Proteome of untreated Priestia megaterium NBRC 15308 cells (1 to 264 of 1587)

Priestia megaterium, formerly Bacillus megaterium, is a large rod-shaped, spore-forming soil bacterium. These are whole, untreated cells grown as the control arm of a study on its two isoleucyl-tRNA synthetase genes. ileS1 is the standard housekeeping copy. ileS2 belongs to the clade that confers resistance to mupirocin, an antibiotic that inhibits isoleucyl-tRNA synthetase. Protein amounts here were estimated by label-free spectral counting.

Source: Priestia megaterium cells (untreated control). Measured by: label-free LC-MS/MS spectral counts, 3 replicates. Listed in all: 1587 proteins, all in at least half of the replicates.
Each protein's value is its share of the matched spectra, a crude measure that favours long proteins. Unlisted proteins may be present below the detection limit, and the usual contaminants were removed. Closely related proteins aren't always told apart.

tuf (Elongation factor Tu): 1.3%; fusA (Elongation factor G): 1%; rpoC (DNA-directed RNA polymerase subunit beta'): 0.8%; rpoB (DNA-directed RNA polymerase subunit beta): 0.68%; eno (Enolase): 0.64%; pdhC (Dihydrolipoamide acetyltransferase component of pyruvate dehydrogenase complex): 0.6%; dnaK (Chaperone protein DnaK): 0.6%; pdhB (Alpha-ketoacid dehydrogenase subunit beta): 0.59%; rplL (50S ribosomal protein L7/L12): 0.59%; tkt (Transketolase): 0.58%; carB (Carbamoyl-phosphate synthase large chain): 0.56%; ald (Alanine dehydrogenase): 0.54%; acnA (Aconitate hydratase): 0.53%; groL (60 kDa chaperonin): 0.5%; tsf (Elongation factor Ts): 0.49%; guaB (Inosine-5'-monophosphate dehydrogenase): 0.48%; gnd (6-phosphogluconate dehydrogenase, decarboxylating): 0.46%; gap (Glyceraldehyde-3-phosphate dehydrogenase): 0.46%; pdhA (Pyruvate dehydrogenase E1 component subunit alpha): 0.44%; tig (Trigger factor): 0.44%; lpdA (Dihydrolipoyl dehydrogenase): 0.43%; icd (Isocitrate dehydrogenase): 0.42%; rplB (50S ribosomal protein L2): 0.41%.
pdp (Pyrimidine-nucleoside phosphorylase): 0.41%; rpsB (30S ribosomal protein S2): 0.41%; valS (Valine--tRNA ligase): 0.4%; clpC (ATP-dependent Clp protease ATP-binding subunit): 0.4%; pgk (Phosphoglycerate kinase): 0.39%; pruA (L-glutamate gamma-semialdehyde dehydrogenase): 0.39%; pyk (Pyruvate kinase): 0.38%; cshA (DEAD-box ATP-dependent RNA helicase CshA): 0.37%; rpsC (30S ribosomal protein S3): 0.37%; atpD (ATP synthase subunit beta): 0.36%; rpsD (30S ribosomal protein S4): 0.36%; ileS (Isoleucine--tRNA ligase): 0.35%; pnp (Polyribonucleotide nucleotidyltransferase): 0.35%; infB (Translation initiation factor IF-2): 0.34%; treC (Alpha,alpha-phosphotrehalase): 0.34%; glmS (Glutamine--fructose-6-phosphate aminotransferase [isomerizing]): 0.34%; sufB (Fe-S cluster assembly protein SufB): 0.34%; rpsH (30S ribosomal protein S8): 0.34%; sucA (2-oxoglutarate dehydrogenase E1 component): 0.33%; BG04_1875 (Ribonucleoside-diphosphate reductase): 0.33%; fba (Fructose-1,6-bisphosphate aldolase, class II): 0.33%; rplE (50S ribosomal protein L5): 0.33%; deoC (Deoxyribose-phosphate aldolase): 0.33%.
sufD (Fe-S cluster assembly protein SufD): 0.32%; sucC (Succinate--CoA ligase): 0.31%; alaS (Alanine--tRNA ligase): 0.31%; sucB (Dihydrolipoyllysine-residue succinyltransferase component of 2-oxoglutarate dehydrogenase complex): 0.31%; rplD (50S ribosomal protein L4): 0.31%; BG04_3376 (Flagellin): 0.31%; thrS (Threonine--tRNA ligase): 0.3%; ptsI (Phosphoenolpyruvate-protein phosphotransferase): 0.3%; rplA (50S ribosomal protein L1): 0.3%; argS (Arginine--tRNA ligase): 0.3%; pyrG (CTP synthase): 0.29%; typA (GTP-binding protein TypA/BipA): 0.29%; rpsM (30S ribosomal protein S13): 0.29%; rplJ (50S ribosomal protein L10): 0.29%; pgcA (Phospho-sugar mutase): 0.28%; cspB (Cold shock protein CspB): 0.28%; leuS (Leucine--tRNA ligase): 0.28%; zwf (Glucose-6-phosphate 1-dehydrogenase): 0.28%; atpA (ATP synthase subunit alpha): 0.28%; BG04_4584 (ABC transporter family protein): 0.28%; glnA (Glutamine synthetase): 0.28%; metG (Methionine--tRNA ligase): 0.27%; clpX (ATP-dependent Clp protease ATP-binding subunit ClpX): 0.27%.
gatB (Aspartyl/glutamyl-tRNA(Asn/Gln) amidotransferase subunit B): 0.27%; murA (UDP-N-acetylglucosamine 1-carboxyvinyltransferase): 0.27%; pheT (Phenylalanine--tRNA ligase beta subunit): 0.26%; rpsE (30S ribosomal protein S5): 0.26%; aspS (Aspartate--tRNA(Asp/Asn) ligase): 0.26%; pckA (Phosphoenolpyruvate carboxykinase (ATP)): 0.26%; pgi (Glucose-6-phosphate isomerase): 0.26%; rnjA (Ribonuclease J): 0.26%; gltX (Glutamate--tRNA ligase): 0.26%; lytB (Amidase enhancer domain protein): 0.25%; sdhA (Succinate dehydrogenase flavoprotein subunit): 0.25%; rpsG (30S ribosomal protein S7): 0.25%; wecB (UDP-N-acetylglucosamine 2-epimerase): 0.25%; BG04_3410 (Nucleotide sugar dehydrogenase): 0.24%; purB (Adenylosuccinate lyase): 0.24%; sodA (Superoxide dismutase): 0.24%; rpsA (30S ribosomal protein S1): 0.24%; pyc (Pyruvate carboxylase): 0.24%; rplS (50S ribosomal protein L19): 0.24%; ackA (Acetate kinase): 0.23%; pdxS (Pyridoxal 5'-phosphate synthase subunit PdxS): 0.23%; rplU (50S ribosomal protein L21): 0.23%; gatA (Glutamyl-tRNA(Gln) amidotransferase subunit A): 0.23%.
aspA (Aspartate ammonia-lyase): 0.23%; asnS (Asparagine--tRNA ligase): 0.23%; rplF (50S ribosomal protein L6): 0.22%; trxA (Thioredoxin): 0.22%; ppaC (Probable manganese-dependent inorganic pyrophosphatase): 0.22%; prs (Ribose-phosphate pyrophosphokinase): 0.22%; sucD (Succinate--CoA ligase): 0.22%; gmd (GDP-mannose 4,6-dehydratase): 0.22%; rpoA (DNA-directed RNA polymerase subunit alpha): 0.22%; pta (Phosphate acetyltransferase): 0.21%; BG04_2825 (Glycerol-3-phosphate dehydrogenase): 0.21%; lysS (Lysine--tRNA ligase): 0.21%; rplK (50S ribosomal protein L11): 0.21%; yugI (General stress protein 13): 0.21%; proS (Proline--tRNA ligase): 0.21%; glyS (Glycine--tRNA ligase): 0.21%; gyrA (DNA gyrase subunit A): 0.2%; mreB (Cell shape-determining protein MreB): 0.2%; yjlD (NAD(P)/FAD-dependent oxidoreductase): 0.2%; metK (S-adenosylmethionine synthase): 0.2%; rplC (50S ribosomal protein L3): 0.2%; fabG (3-oxoacyl-[acyl-carrier-protein] reductase): 0.2%; cspC (Cold shock protein CspC): 0.2%.
glpK (Glycerol kinase): 0.2%; sufC (Fe-S cluster assembly ATPase SufC): 0.19%; oppA (Oligopeptide-binding protein oppA): 0.19%; tpiA (Triosephosphate isomerase): 0.19%; ftsH (ATP-dependent zinc metalloprotease FtsH): 0.19%; gpmI (2,3-bisphosphoglycerate-independent phosphoglycerate mutase): 0.19%; glmM (Phosphoglucosamine mutase): 0.19%; pcrA (ATP-dependent DNA helicase): 0.19%; lanM (Type 2 lantibiotic biosynthesis LanM family protein): 0.19%; ptsH (Phosphocarrier protein HPr): 0.19%; cgtA (GTPase Obg): 0.19%; BG04_3406 (Glycosyl transferases group 1 family protein): 0.18%; pyrC (Dihydroorotase): 0.18%; lipA (Lipoyl synthase): 0.18%; dapD (2,3,4,5-tetrahydropyridine-2,6-dicarboxylate N-acetyltransferase): 0.18%; nusA (Transcription termination/antitermination protein NusA): 0.18%; BG04_5089 (Malolactic enzyme): 0.18%; phaP (Polyhydroxyalkanoic acid inclusion protein PhaP): 0.18%; BG04_3628 (Peroxiredoxin): 0.18%; cysK (Cysteine synthase): 0.18%; tyrS (Tyrosine--tRNA ligase): 0.17%; BG04_3407 (Glycosyl transferases group 1 family protein): 0.17%; wecC (Nucleotide sugar dehydrogenase): 0.17%.
ftsZ (Cell division protein FtsZ): 0.17%; ychF (Ribosome-binding ATPase YchF): 0.17%; sat (Sulfate adenylyltransferase): 0.17%; rplP (50S ribosomal protein L16): 0.17%; BG04_24 (Malate dehydrogenase (oxaloacetate-decarboxylating)): 0.17%; rplV (50S ribosomal protein L22): 0.17%; purA (Adenylosuccinate synthetase): 0.17%; citZ (Citrate synthase): 0.17%; parC (DNA topoisomerase 4 subunit A): 0.17%; frr (Ribosome-recycling factor): 0.17%; nrdB (Ribonucleoside-diphosphate reductase subunit beta): 0.17%; BG04_2120 (Flotillin family protein): 0.17%; hupA (DNA-binding protein HU 1): 0.16%; serS (Serine--tRNA ligase): 0.16%; cysI (Sulfite reductase): 0.16%; secA (Protein translocase subunit SecA): 0.16%; rpsS (30S ribosomal protein S19): 0.16%; trxB (Thioredoxin reductase): 0.16%; BG04_3691 (Aminotransferase): 0.16%; BG04_3460 (Carbohydrate kinase): 0.16%; wprA (Cell wall-associated protease): 0.16%; BG04_2678 (Fumarate hydratase class I): 0.16%; cbiX (Sirohydrochlorin chelatase): 0.16%.
rpsQ (30S ribosomal protein S17): 0.16%; aroA (3-deoxy-7-phosphoheptulonate synthase): 0.16%; prfC (Peptide chain release factor 3): 0.16%; murC (UDP-N-acetylmuramate--L-alanine ligase): 0.16%; accC (Biotin carboxylase): 0.16%; cysS (Cysteine--tRNA ligase): 0.16%; pepF (Oligoendopeptidase F): 0.16%; menB (1,4-dihydroxy-2-naphthoyl-CoA synthase): 0.16%; rpsJ (30S ribosomal protein S10): 0.16%; rocD (Ornithine aminotransferase): 0.16%; gidA (tRNA uridine 5-carboxymethylaminomethyl modification enzyme MnmG): 0.15%; rplT (50S ribosomal protein L20): 0.15%; glyA (Serine hydroxymethyltransferase): 0.15%; BG04_4294 (ABC transporter substrate-binding protein): 0.15%; recA (Protein RecA): 0.15%; rplQ (50S ribosomal protein L17): 0.15%; rpsK (30S ribosomal protein S11): 0.15%; lon (Lon protease): 0.15%; mfd (Transcription-repair-coupling factor): 0.15%; greA (Transcription elongation factor GreA): 0.15%; BG04_31 (Assimilatory sulfite reductase (NADPH) flavoprotein subunit): 0.15%; gyrB (DNA gyrase subunit B): 0.15%; ldh (Glu/Leu/Phe/Val dehydrogenase): 0.15%.
rplM (50S ribosomal protein L13): 0.15%; rplX (50S ribosomal protein L24): 0.14%; rpmA (50S ribosomal protein L27): 0.14%; rplW (50S ribosomal protein L23): 0.14%; purL (Phosphoribosylformylglycinamidine synthase subunit PurL): 0.14%; adk (Adenylate kinase): 0.14%; clpP (ATP-dependent Clp protease proteolytic subunit): 0.14%; cshB (DEAD-box ATP-dependent RNA helicase CshB): 0.14%; rpmC (50S ribosomal protein L29): 0.14%; tpx (Thiol peroxidase): 0.14%; BG04_1398 (Ribonucleoside-diphosphate reductase): 0.14%; dnaN (Beta sliding clamp): 0.14%; ccpA (Catabolite control protein A): 0.14%; BG04_5864 (Putative alp7A): 0.14%; fabF (3-oxoacyl-[acyl-carrier-protein] synthase 2): 0.14%; BG04_1031 (2-oxoacid:acceptor oxidoreductase subunit alpha): 0.14%; BG04_5496 (LysM domain protein): 0.14%; cobJ (Precorrin-3B C(17)-methyltransferase): 0.14%; BG04_1934 (Iron-containing alcohol dehydrogenase): 0.14%; BG04_5072 (Precorrin-8X methylmutase): 0.14%; upp (Uracil phosphoribosyltransferase): 0.14%; miaB (tRNA-2-methylthio-N(6)-dimethylallyladenosine synthase): 0.14%; BG04_2859 (UPF0342 protein BG04_2859): 0.13%.
rlmN (Probable dual-specificity RNA methyltransferase RlmN): 0.13%; ilvD (Dihydroxy-acid dehydratase): 0.13%; pheS (Phenylalanine--tRNA ligase alpha subunit): 0.13%; fcl (GDP-L-fucose synthase): 0.13%; BG04_1817 (DUF4479 domain-containing protein): 0.13%; aroC (Chorismate synthase): 0.13%; BG04_1177 (Pseudouridine synthase): 0.13%; carA (Carbamoyl-phosphate synthase small chain): 0.13%; BG04_1044 (Insulinase family protein): 0.13%; speE (Polyamine aminopropyltransferase): 0.13%; lepA (Elongation factor 4): 0.13%; ppiB (Peptidyl-prolyl cis-trans isomerase): 0.12%; asd (Aspartate-semialdehyde dehydrogenase): 0.12%; cbiT (Bifunctional cobalt-precorrin-7 (C(5))-methyltransferase/cobalt-precorrin-6B (C(15))-methyltransferase): 0.12%; BG04_1342 (M20/M25/M40 family metallo-hydrolase): 0.12%; polA (DNA polymerase I): 0.12%; mdh (Malate dehydrogenase): 0.12%; gpsA (Glycerol-3-phosphate dehydrogenase): 0.12%; hpt (Hypoxanthine phosphoribosyltransferase): 0.12%; rpoE (Probable DNA-directed RNA polymerase subunit delta): 0.12%; parE (DNA topoisomerase 4 subunit B): 0.12%; pyrH (Uridylate kinase): 0.12%; ffh (Signal recognition particle protein): 0.12%.
engA (GTPase Der): 0.12%; rpsO (30S ribosomal protein S15): 0.12%; rpsP (30S ribosomal protein S16): 0.12%; BG04_1146 (DAK2 domain fusion YloV family protein): 0.12%; groS (10 kDa chaperonin): 0.12%; BG04_2197 (Coproheme III oxidative decarboxylase): 0.12%; phaC (PHB synthase subunit PhaC): 0.12%; rho (Transcription termination factor Rho): 0.11%; topA (DNA topoisomerase 1): 0.11%; rplO (50S ribosomal protein L15): 0.11%; iolS (Aldo/keto reductase): 0.11%; ponA (DD-transpeptidase): 0.11%; BG04_3431 (Cupin domain-containing protein): 0.11%; trmFO (Methylenetetrahydrofolate--tRNA-(uracil-5-)-methyltransferase TrmFO): 0.11%; ndk (Nucleoside diphosphate kinase): 0.11%; BG04_5945 (ABC transporter substrate-binding protein): 0.11%; ispG (4-hydroxy-3-methylbut-2-en-1-yl diphosphate synthase (flavodoxin)): 0.11%; rpsF (30S ribosomal protein S6): 0.11%; ilvE (Branched-chain-amino-acid aminotransferase): 0.11%; floA (UPF0365 protein BG04_1549): 0.11%; bglA (6-phospho-beta-glucosidase): 0.11%; BG04_832 (Aminopeptidase P family protein): 0.11%; acsA (AMP-binding enzyme family protein): 0.11%.
gudB (Glutamate dehydrogenase): 0.11%; BG04_1596 (Peptidase U32 family protein): 0.11%; BG04_5395 (Aminopeptidase): 0.11%; BG04_4837 (AMP-binding enzyme family protein): 0.11%; BG04_1813 (Aminopeptidase): 0.11%; serC (Phosphoserine aminotransferase): 0.11%; glcK (Glucokinase): 0.11%; bfmBAB (2-oxoisovalerate dehydrogenase subunit beta): 0.11%; galU (UTP--glucose-1-phosphate uridylyltransferase): 0.11%; rplN (50S ribosomal protein L14): 0.11%; ptsG (PTS glucose transporter subunit IICBA): 0.11%.

Translation and growth machinery lead the list: elongation factors Tu, G and Ts, both large RNA polymerase subunits, ribosomal proteins, and the chaperones DnaK, GroEL and trigger factor. Central carbon metabolism is also prominent, with all subunits of the pyruvate dehydrogenase complex, glycolytic enzymes and citric acid cycle enzymes near the top. An isoleucine-tRNA ligase annotated ileS is among the more abundant proteins, consistent with a constitutively expressed housekeeping synthetase.